Zymomonas mobilis LPS-assembly lipoprotein (ZMO1434)

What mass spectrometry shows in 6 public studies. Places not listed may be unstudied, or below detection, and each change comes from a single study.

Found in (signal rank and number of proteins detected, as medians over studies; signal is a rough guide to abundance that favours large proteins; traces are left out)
cultured cells	no. 750 of 1500 (6 studies, 630 to 900)

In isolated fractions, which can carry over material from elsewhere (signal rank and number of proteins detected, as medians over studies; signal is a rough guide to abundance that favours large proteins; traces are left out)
cultured cells, culture medium	no. 350 of 1200 (1 study)

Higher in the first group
aerobic vs anaerobic growth, rich medium, stationary phase, in Zymomonas mobilis ZM4 cells grown in rich medium with glucose: 1.6× (n=3)

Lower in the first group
cellobiose-adapted growth vs glucose growth, in cell pellets of Zymomonas mobilis ZM4 expressing Caulobacter crescentus glycosyl hydrolase GH3: 1.7× (n=3)
cellobiose-adapted growth vs glucose growth, in extracellular fraction (culture supernatant) of Zymomonas mobilis ZM4 expressing Caulobacter crescentus glycosyl hydrolase GH3: 1.9× (n=3)
sucrose-adapted growth vs glucose growth, in extracellular fraction (culture supernatant) of Zymomonas mobilis ZM4 expressing Caulobacter crescentus glycosyl hydrolase GH3: 1.5× (n=3)
6 h vs first sample during ammonium-limited shift to N2 fixation, in anaerobic minimal-medium cultures of Zymomonas mobilis ZM4 grown on glucose: 1.5× (n=3)